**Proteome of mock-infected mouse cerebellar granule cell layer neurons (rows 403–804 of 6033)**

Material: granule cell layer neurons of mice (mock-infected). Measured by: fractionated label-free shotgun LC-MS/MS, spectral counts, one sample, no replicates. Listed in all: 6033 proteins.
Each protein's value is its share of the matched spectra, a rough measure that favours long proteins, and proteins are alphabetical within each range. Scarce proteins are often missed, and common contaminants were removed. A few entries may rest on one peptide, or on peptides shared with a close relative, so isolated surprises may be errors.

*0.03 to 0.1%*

| Gene name | Protein name |
| --- | --- |
| Acaca | Acetyl-CoA carboxylase 1 |
| Acot7 | Cytosolic acyl coenzyme A thioester hydrolase |
| Acox1 | Peroxisomal acyl-coenzyme A oxidase 1 |
| Actc1/Acta1 | Actin, alpha cardiac muscle 1 |
| Actl6b | Actin-like protein 6B |
| Add1 | Alpha-adducin |
| Afdn | Afadin |
| Ahcy | Adenosylhomocysteinase |
| Ak2 | Adenylate kinase 2, mitochondrial |
| Akr1a1 | Aldo-keto reductase family 1 member A1 |
| Aldh2 | Aldehyde dehydrogenase, mitochondrial |
| Aldh5a1 | Succinate-semialdehyde dehydrogenase, mitochondrial |
| Aldh6a1 | Methylmalonate-semialdehyde/malonate-semialdehyde dehydrogenase [acylating], mitochondrial |
| Aldoc | Fructose-bisphosphate aldolase C |
| Amph | Amphiphysin |
| Ank3 | Ankyrin-3 |
| Anxa2 | Annexin A2 |
| Ap1b1 | AP-1 complex subunit beta-1 |
| Ap2m1 | AP-2 complex subunit mu |
| Ap3d1 | AP-3 complex subunit delta-1 |
| Api5 | Apoptosis inhibitor 5 |
| Arf1/Arf3 | ADP-ribosylation factor 1 |
| Arg1 | Arginase-1 |
| Arhgap35 | Rho GTPase-activating protein 35 |
| Arhgdia | Rho GDP-dissociation inhibitor 1 |
| Arhgef7 | Rho guanine nucleotide exchange factor 7 |
| Arpc2 | Actin-related protein 2/3 complex subunit 2 |
| Atp1b1 | Sodium/potassium-transporting ATPase subunit beta-1 |
| Atp5if1 | ATPase inhibitor, mitochondrial |
| Atp6v1h | V-type proton ATPase subunit H |
| Atxn10 | Ataxin-10 |
| Blmh | Bleomycin hydrolase |
| Bzw1 | eIF5-mimic protein 2 |
| C1qbp | Complement component 1 Q subcomponent-binding protein, mitochondrial |
| Cacna2d1 | Voltage-dependent calcium channel subunit alpha-2/delta-1 |
| Cadps | Calcium-dependent secretion activator 1 |
| Cadps2 | Calcium-dependent secretion activator 2 |
| Camk2b | Calcium/calmodulin-dependent protein kinase type II subunit beta |
| Capn2 | Calpain-2 catalytic subunit |
| Caprin1 | Caprin-1 |
| Capzb | F-actin-capping protein subunit beta |
| Cask | Peripheral plasma membrane protein CASK |
| Cbx5 | Chromobox protein homolog 5 |
| Ccar1 | Cell division cycle and apoptosis regulator protein 1 |
| Cdc42bpb | Serine/threonine-protein kinase MRCK beta |
| Chd7 | Chromodomain-helicase-DNA-binding protein 7 |
| Cirbp | Cold-inducible RNA-binding protein |
| Clasp1 | CLIP-associating protein 1 |
| Clic1 | Chloride intracellular channel protein 1 |
| Clip1 | CAP-Gly domain-containing linker protein 1 |
| Clip2 | CAP-Gly domain-containing linker protein 2 |
| Cmpk1 | UMP-CMP kinase |
| Cnp | 2',3'-cyclic-nucleotide 3'-phosphodiesterase |
| Cntn2 | Contactin-2 |
| Copb1 | Coatomer subunit beta |
| Copb2 | Coatomer subunit beta' |
| Coro1a | Coronin-1A |
| Coro1b | Coronin-1B |
| Cotl1 | Coactosin-like protein |
| Csde1 | Cold shock domain-containing protein E1 |
| Ctbp1 | C-terminal-binding protein 1 |
| Ctnnb1 | Catenin beta-1 |
| Ctsb | Cathepsin B |
| Ctsd | Cathepsin D |
| Cul3 | Cullin-3 |
| Cyc1 | Cytochrome c1, heme protein, mitochondrial |
| Dazap1 | DAZ-associated protein 1 |
| Dclk2 | Serine/threonine-protein kinase DCLK2 |
| Ddx21 | Nucleolar RNA helicase 2 |
| Ddx3x | ATP-dependent RNA helicase DDX3X |
| Ddx46 | Probable ATP-dependent RNA helicase DDX46 |
| Ddx6 | Probable ATP-dependent RNA helicase DDX6 |
| Dlg2 | Disks large homolog 2 |
| Dlst | Dihydrolipoyllysine-residue succinyltransferase component of 2-oxoglutarate dehydrogenase complex, mitochondrial |
| Dnaja1 | DnaJ homolog subfamily A member 1 |
| Dnajc8 | DnaJ homolog subfamily C member 8 |
| Dnm3 | Dynamin-3 |
| Dnmt1 | DNA (cytosine-5)-methyltransferase 1 |
| Dock7 | Dedicator of cytokinesis protein 7 |
| Dpp6 | A-type potassium channel modulatory protein DPP6 |
| Dync1li1 | Cytoplasmic dynein 1 light intermediate chain 1 |
| Dynll1 | Dynein light chain 1, cytoplasmic |
| Dynll2 | Dynein light chain 2, cytoplasmic |
| Ecpas | Proteasome adapter and scaffold protein ECM29 |
| Edc4 | Enhancer of mRNA-decapping protein 4 |
| Eea1 | Early endosome antigen 1 |
| Eef1d | Elongation factor 1-delta |
| Ehd1 | EH domain-containing protein 1 |
| Eif2s1 | Eukaryotic translation initiation factor 2 subunit 1 |
| Eif2s2 | Eukaryotic translation initiation factor 2 subunit 2 |
| Eif3b | Eukaryotic translation initiation factor 3 subunit B |
| Eif3c | Eukaryotic translation initiation factor 3 subunit C |
| Eif3d | Eukaryotic translation initiation factor 3 subunit D |
| Eif3i | Eukaryotic translation initiation factor 3 subunit I |
| Eif4a2 | Eukaryotic initiation factor 4A-II |
| Eif4b | Eukaryotic translation initiation factor 4B |
| Eif4g1 | Eukaryotic translation initiation factor 4 gamma 1 |
| Elavl1 | ELAV-like protein 1 |
| Elavl3 | ELAV-like protein 3 |
| Epb41l3 | Band 4.1-like protein 3 |
| Epm2aip1 | EPM2A-interacting protein 1 |
| Erp29 | Endoplasmic reticulum resident protein 29 |
| Fam98b | Protein FAM98B |
| Fdps | Farnesyl pyrophosphate synthase |
| Flnc | Filamin-C |
| Ganab | Neutral alpha-glucosidase AB |
| Gart | Trifunctional purine biosynthetic protein adenosine-3 |
| Glrx3 | Glutaredoxin-3 |
| Gnai2 | Guanine nucleotide-binding protein G(i) subunit alpha-2 |
| Gnas | Guanine nucleotide-binding protein G(s) subunit alpha isoforms XLas |
| Gpm6a | Neuronal membrane glycoprotein M6-a |
| Gprin1 | G protein-regulated inducer of neurite outgrowth 1 |
| Gpsm1 | G-protein-signaling modulator 1 |
| Gstm1 | Glutathione S-transferase Mu 1 |
| Gtf2i | General transcription factor II-I |
| H1-0 | Histone H1.0 |
| H2az2/H2az1 | Histone H2A.V |
| Hadhb | Trifunctional enzyme subunit beta, mitochondrial |
| Hdlbp | Vigilin |
| Hip1r | Huntingtin-interacting protein 1-related protein |
| Hmgb2 | High mobility group protein B2 |
| Hmgb3 | High mobility group protein B3 |
| Hnrnpul1 | Heterogeneous nuclear ribonucleoprotein U-like protein 1 |
| Hook3 | Protein Hook homolog 3 |
| Hp1bp3 | Heterochromatin protein 1-binding protein 3 |
| Hras/Kras/Nras | GTPase HRas |
| Hsd17b4 | Peroxisomal multifunctional enzyme type 2 |
| Hspe1 | 10 kDa heat shock protein, mitochondrial |
| Htatsf1 | 17S U2 SnRNP complex component HTATSF1 |
| Iars1 | Isoleucine--tRNA ligase, cytoplasmic |
| Igsf3 | Immunoglobulin superfamily member 3 |
| Ina | Alpha-internexin |
| Iqgap1 | Ras GTPase-activating-like protein IQGAP1 |
| Itpr1 | Inositol 1,4,5-trisphosphate-gated calcium channel ITPR1 |
| Itsn1 | Intersectin-1 |
| Kars1 | Lysine--tRNA ligase |
| Khdrbs1 | KH domain-containing, RNA-binding, signal transduction-associated protein 1 |
| Kif1a | Kinesin-like protein KIF1A |
| Kif2a | Kinesin-like protein KIF2A |
| Klc1 | Kinesin light chain 1 |
| L1cam | Neural cell adhesion molecule L1 |
| Lcp1 | Plastin-2 |
| Ldhb | L-lactate dehydrogenase B chain |
| Letm1 | Mitochondrial proton/calcium exchanger protein |
| Lrrc59 | Leucine-rich repeat-containing protein 59 |
| Luc7l2 | Putative RNA-binding protein Luc7-like 2 |
| Map6 | Microtubule-associated protein 6 |
| Mapk1 | Mitogen-activated protein kinase 1 |
| Mapre1 | Microtubule-associated protein RP/EB family member 1 |
| Marcksl1 | MARCKS-related protein |
| Mars1 | Methionine--tRNA ligase, cytoplasmic |
| Mccc2 | Methylcrotonoyl-CoA carboxylase beta chain, mitochondrial |
| Mcm2 | DNA replication licensing factor MCM2 |
| Mcm3 | DNA replication licensing factor MCM3 |
| Mcm4 | DNA replication licensing factor MCM4 |
| Mcm7 | DNA replication licensing factor MCM7 |
| Msh2 | DNA mismatch repair protein Msh2 |
| Msh6 | DNA mismatch repair protein Msh6 |
| Mta1 | Metastasis-associated protein MTA1 |
| Mtcl3 | Microtubule cross-linking factor 3 |
| Mthfd1 | C-1-tetrahydrofolate synthase, cytoplasmic |
| Mthfd1l | Monofunctional C1-tetrahydrofolate synthase, mitochondrial |
| Myl6 | Myosin light polypeptide 6 |
| Myo1b | Unconventional myosin-Ib |
| Naa15 | N-alpha-acetyltransferase 15, NatA auxiliary subunit |
| Nap1l4 | Nucleosome assembly protein 1-like 4 |
| Napa | Alpha-soluble NSF attachment protein |
| Napb | Beta-soluble NSF attachment protein |
| Nars1 | Asparagine--tRNA ligase, cytoplasmic |
| Nckap1 | Nck-associated protein 1 |
| Ndrg3 | Protein NDRG3 |
| Ndufa10 | NADH dehydrogenase [ubiquinone] 1 alpha subcomplex subunit 10, mitochondrial |
| Ndufs2 | NADH dehydrogenase [ubiquinone] iron-sulfur protein 2, mitochondrial |
| Ndufv1 | NADH dehydrogenase [ubiquinone] flavoprotein 1, mitochondrial |
| Nedd4 | E3 ubiquitin-protein ligase NEDD4 |
| Nme1 | Nucleoside diphosphate kinase A |
| Nomo1 | BOS complex subunit NOMO1 |
| Nop58 | Nucleolar protein 58 |
| Nsfl1c | NSFL1 cofactor p47 |
| Nsun2 | RNA cytosine C(5)-methyltransferase NSUN2 |
| Nup210 | Nuclear pore membrane glycoprotein 210 |
| Ogt | UDP-N-acetylglucosamine--peptide N-acetylglucosaminyltransferase 110 kDa subunit |
| Ola1 | Obg-like ATPase 1 |
| Optn | Optineurin |
| Otub1 | Ubiquitin thioesterase OTUB1 |
| Pak2 | Serine/threonine-protein kinase PAK 2 |
| Pbrm1 | Protein polybromo-1 |
| Pdcd6ip | Programmed cell death 6-interacting protein |
| Pds5a | Sister chromatid cohesion protein PDS5 homolog A |
| Pds5b | Sister chromatid cohesion protein PDS5 homolog B |
| Pebp1 | Phosphatidylethanolamine-binding protein 1 |
| Pfas | Phosphoribosylformylglycinamidine synthase |
| Pgd | 6-phosphogluconate dehydrogenase, decarboxylating |
| Pgls | 6-phosphogluconolactonase |
| Pgm1 | Phosphoglucomutase-1 |
| Phb2 | Prohibitin-2 |
| Plxnb2 | Plexin-B2 |
| Polr2b | DNA-directed RNA polymerase II subunit RPB2 |
| Ppa1 | Inorganic pyrophosphatase |
| Ppfia2 | Liprin-alpha-2 |
| Ppid | Peptidyl-prolyl cis-trans isomerase D |
| Ppp1ca | Serine/threonine-protein phosphatase PP1-alpha catalytic subunit |
| Ppp1cb | Serine/threonine-protein phosphatase PP1-beta catalytic subunit |
| Ppp1r7 | Protein phosphatase 1 regulatory subunit 7 |
| Prdx5 | Peroxiredoxin-5, mitochondrial |
| Prep | Prolyl endopeptidase |
| Prkce | Protein kinase C epsilon type |
| Prpf6 | Pre-mRNA-processing factor 6 |
| Prrc2c | Protein PRRC2C |
| Psma2 | Proteasome subunit alpha type-2 |
| Psma4 | Proteasome subunit alpha type-4 |
| Psma5 | Proteasome subunit alpha type-5 |
| Psma7 | Proteasome subunit alpha type-7 |
| Psmb1 | Proteasome subunit beta type-1 |
| Psmb4 | Proteasome subunit beta type-4 |
| Psmb5 | Proteasome subunit beta type-5 |
| Psmd11 | 26S proteasome non-ATPase regulatory subunit 11 |
| Psmd12 | 26S proteasome non-ATPase regulatory subunit 12 |
| Psmd3 | 26S proteasome non-ATPase regulatory subunit 3 |
| Psmd6 | 26S proteasome non-ATPase regulatory subunit 6 |
| Ptges3 | Prostaglandin E synthase 3 |
| Puf60 | Poly(U)-binding-splicing factor PUF60 |
| Purb | Transcriptional regulator protein Pur-beta |
| Rab2a/Rab2b | Ras-related protein Rab-2A |
| Rab3a | Ras-related protein Rab-3A |
| Rab5c | Ras-related protein Rab-5C |
| Rab7a | Ras-related protein Rab-7a |
| Raly | RNA-binding protein Raly |
| Rars1 | Arginine--tRNA ligase, cytoplasmic |
| Rcc2 | Protein RCC2 |
| Rhoa | Transforming protein RhoA |
| Rnmt | mRNA cap guanine-N(7) methyltransferase |
| Rpl10l/Rpl10 | Large ribosomal subunit protein uL16-like |
| Rpl22 | Large ribosomal subunit protein eL22 |
| Rpl23 | Large ribosomal subunit protein uL14 |
| Rpl7 | Large ribosomal subunit protein uL30 |
| Rpl7a | Large ribosomal subunit protein eL8 |
| Rplp2 | Large ribosomal subunit protein P2 |
| Rps14 | Small ribosomal subunit protein uS11 |
| Rps15 | Small ribosomal subunit protein uS19 |
| Rps18 | Small ribosomal subunit protein uS13 |
| Rps2 | Small ribosomal subunit protein uS5 |
| Rps6 | Small ribosomal subunit protein eS6 |
| Rps8 | Small ribosomal subunit protein eS8 |
| Rpsa | Small ribosomal subunit protein uS2 |
| Samhd1 | Deoxynucleoside triphosphate triphosphohydrolase SAMHD1 |
| Sart1 | U4/U6.U5 tri-snRNP-associated protein 1 |
| Sart3 | Spliceosome associated factor 3, U4/U6 recycling protein |
| Scrn1 | Secernin-1 |
| Sec31a | Protein transport protein Sec31A |
| Septin3 | Neuronal-specific septin-3 |
| Serpinh1 | Serpin H1 |
| Set | Protein SET |
| Sf1 | Splicing factor 1 |
| Sf3a3 | Splicing factor 3A subunit 3 |
| Skp1 | S-phase kinase-associated protein 1 |
| Slc25a5 | ADP/ATP translocase 2 |
| Smarca2 | SWI/SNF-related matrix-associated actin-dependent regulator of chromatin subfamily A member 2 |
| Smarca4 | SWI/SNF-related matrix-associated actin-dependent regulator of chromatin subfamily A member 4 |
| Smarcc2 | SWI/SNF complex subunit SMARCC2 |
| Smchd1 | Structural maintenance of chromosomes flexible hinge domain-containing protein 1 |
| Snap25 | Synaptosomal-associated protein 25 |
| Snrpd2 | Small nuclear ribonucleoprotein Sm D2 |
| Snrpe | Small nuclear ribonucleoprotein E |
| Son | Protein SON |
| Srrm2 | Serine/arginine repetitive matrix protein 2 |
| Srsf4 | Serine/arginine-rich splicing factor 4 |
| Ssb | Lupus La protein homolog |
| Stag1 | Cohesin subunit SA-1 |
| Stoml2 | Stomatin-like protein 2, mitochondrial |
| Strap | Serine-threonine kinase receptor-associated protein |
| Sub1 | Activated RNA polymerase II transcriptional coactivator p15 |
| Sucla2 | Succinate--CoA ligase [ADP-forming] subunit beta, mitochondrial |
| Sugp2 | SURP and G-patch domain-containing protein 2 |
| Supt16h | FACT complex subunit SPT16 |
| Supt5h | Transcription elongation factor SPT5 |
| Supt6h | Transcription elongation factor SPT6 |
| Synj1 | Synaptojanin-1 |
| Syt1 | Synaptotagmin-1 |
| Tagln2 | Transgelin-2 |
| Tagln3 | Transgelin-3 |
| Tars1 | Threonine--tRNA ligase 1, cytoplasmic |
| Tcea1 | Transcription elongation factor A protein 1 |
| Tfrc | Transferrin receptor protein 1 |
| Thop1 | Thimet oligopeptidase |
| Thrap3 | Thyroid hormone receptor-associated protein 3 |
| Tln2 | Talin-2 |
| Tmod2 | Tropomodulin-2 |
| Tpm1 | Tropomyosin alpha-1 chain |
| Tpm3 | Tropomyosin alpha-3 chain |
| Tpp2 | Tripeptidyl-peptidase 2 |
| Tra2b | Transformer-2 protein homolog beta |
| Trap1 | Heat shock protein 75 kDa, mitochondrial |
| Trim3 | Tripartite motif-containing protein 3 |
| Trio | Triple functional domain protein |
| Tsnax | Translin-associated protein X |
| Txnl1 | Thioredoxin-like protein 1 |
| Txnrd1 | Thioredoxin reductase 1, cytoplasmic |
| U2af2 | Splicing factor U2AF 65 kDa subunit |
| U2surp | U2 snRNP-associated SURP motif-containing protein |
| Ubap2l | Ubiquitin-associated protein 2-like |
| Ube3a | Ubiquitin-protein ligase E3A |
| Ubtf | Nucleolar transcription factor 1 |
| Upf1 | Regulator of nonsense transcripts 1 |
| Uqcrfs1 | Cytochrome b-c1 complex subunit Rieske, mitochondrial |
| Usp14 | Ubiquitin carboxyl-terminal hydrolase 14 |
| Vapa | Vesicle-associated membrane protein-associated protein A |
| Vat1l | Synaptic vesicle membrane protein VAT-1 homolog-like |
| Xrn2 | 5'-3' exoribonuclease 2 |
| Yars1 | Tyrosine--tRNA ligase, cytoplasmic |
| Zfr | Zinc finger RNA-binding protein |
| Znf638 | Zinc finger protein 638 |

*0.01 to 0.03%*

| Symbol | Description |
| --- | --- |
| Acaa2 | 3-ketoacyl-CoA thiolase, mitochondrial |
| Acadl | Long-chain specific acyl-CoA dehydrogenase, mitochondrial |
| Acadsb | Short/branched chain specific acyl-CoA dehydrogenase, mitochondrial |
| Acta2/Actc1/Actg2/… | Actin, aortic smooth muscle |
| Actr1a | Alpha-centractin |
| Akap12 | A-kinase anchor protein 12 |
| Alg2 | Alpha-1,3/1,6-mannosyltransferase ALG2 |
| Anxa5 | Annexin A5 |
| Ap3b2 | AP-3 complex subunit beta-2 |
| Atp1b3 | Sodium/potassium-transporting ATPase subunit beta-3 |
| Bin1 | Myc box-dependent-interacting protein 1 |
| Cbx1 | Chromobox protein homolog 1 |
| Ccdc47 | PAT complex subunit CCDC47 |
| Cdc42 | Cell division control protein 42 homolog |
| Cnn3 | Calponin-3 |
| Copg2 | Coatomer subunit gamma-2 |
| Cops4 | COP9 signalosome complex subunit 4 |
| Cox5a | Cytochrome c oxidase subunit 5A, mitochondrial |
| Cse1l | Exportin-2 |
| Csnk2a1 | Casein kinase II subunit alpha |
| Ctcf | Transcriptional repressor CTCF |
| Cttn | Src substrate cortactin |
| Cyfip2 | Cytoplasmic FMR1-interacting protein 2 |
| Dbnl | Drebrin-like protein |
| Ddx42 | ATP-dependent RNA helicase DDX42 |
| Echs1 | Enoyl-CoA hydratase, mitochondrial |
| Eif2s3x/Eif2s3y | Eukaryotic translation initiation factor 2 subunit 3, X-linked |
| Etfb | Electron transfer flavoprotein subunit beta |
| Fmr1 | Fragile X messenger ribonucleoprotein 1 |
| G3bp1 | Ras GTPase-activating protein-binding protein 1 |
| Glod4 | Glyoxalase domain-containing protein 4 |
| Gpd1l | Glycerol-3-phosphate dehydrogenase 1-like protein |
| Gpd2 | Glycerol-3-phosphate dehydrogenase, mitochondrial |
| Gsn | Gelsolin |
| Gtf3c1 | General transcription factor 3C polypeptide 1 |
| Hdac2 | Histone deacetylase 2 |
| Hdgf | Hepatoma-derived growth factor |
| Hint1 | Adenosine 5'-monophosphoramidase HINT1 |
| Idh3g | Isocitrate dehydrogenase [NAD] subunit gamma 1, mitochondrial |
| Ivd | Isovaleryl-CoA dehydrogenase, mitochondrial |
| Kif21a | Kinesin-like protein KIF21A |
| Mcm5 | DNA replication licensing factor MCM5 |
| Mcm6 | DNA replication licensing factor MCM6 |
| Mta2 | Metastasis-associated protein MTA2 |
| Mycbp2 | E3 ubiquitin-protein ligase MYCBP2 |
| Myl12b | Myosin regulatory light chain 12B |
| Ndufb10 | NADH dehydrogenase [ubiquinone] 1 beta subcomplex subunit 10 |
| Ndufs8 | NADH dehydrogenase [ubiquinone] iron-sulfur protein 8, mitochondrial |
| Nipbl | Nipped-B-like protein |
| Nln | Neurolysin, mitochondrial |
| Nos1 | Nitric oxide synthase 1 |
| Ogfr | Opioid growth factor receptor |
| Pacsin1 | Protein kinase C and casein kinase substrate in neurons protein 1 |
| Pitrm1 | Presequence protease, mitochondrial |
| Plcl1 | Inactive phospholipase C-like protein 1 |
| Ppm1g | Protein phosphatase 1G |
| Ppp2r2a | Serine/threonine-protein phosphatase 2A 55 kDa regulatory subunit B alpha isoform |
| Prdx6 | Peroxiredoxin-6 |
| Prkar2a | cAMP-dependent protein kinase type II-alpha regulatory subunit |
| Prkcsh | Glucosidase 2 subunit beta |
| Prpf4 | U4/U6 small nuclear ribonucleoprotein Prp4 |
| Psmd13 | 26S proteasome non-ATPase regulatory subunit 13 |
| Psmd7 | 26S proteasome non-ATPase regulatory subunit 7 |
| Psme1 | Proteasome activator complex subunit 1 |
| Ptprs | Receptor-type tyrosine-protein phosphatase S |
| Ran | GTP-binding nuclear protein Ran |
| Rnf20 | E3 ubiquitin-protein ligase BRE1A |
| Rnh1 | Ribonuclease inhibitor |
| Rpl12 | Large ribosomal subunit protein uL11 |
| Rpl13 | Large ribosomal subunit protein eL13 |
| Rpl6 | Large ribosomal subunit protein eL6 |
| Rps17 | Small ribosomal subunit protein eS17 |
| Sec23a | Protein transport protein Sec23A |
| Septin11 | Septin-11 |
| Slc3a2 | Amino acid transporter heavy chain SLC3A2 |
| Sms | Spermine synthase |
| Snrpa1 | U2 small nuclear ribonucleoprotein A' |
| Srp68 | Signal recognition particle subunit SRP68 |
| Ssrp1 | FACT complex subunit SSRP1 |
| Tcerg1 | Transcription elongation regulator 1 |
| Tmed10 | Transmembrane emp24 domain-containing protein 10 |
| Tnik | Traf2 and NCK-interacting protein kinase |
| Uso1 | General vesicular transport factor p115 |
| Usp47 | Ubiquitin carboxyl-terminal hydrolase 47 |
| Vbp1 | Prefoldin subunit 3 |
| Vdac3 | Non-selective voltage-gated ion channel VDAC3 |
| Xpnpep1 | Xaa-Pro aminopeptidase 1 |
| Zbtb18 | Zinc finger and BTB domain-containing protein 18 |
| Znf512 | Zinc finger protein 512 |
| Znf521 | Zinc finger protein 521 |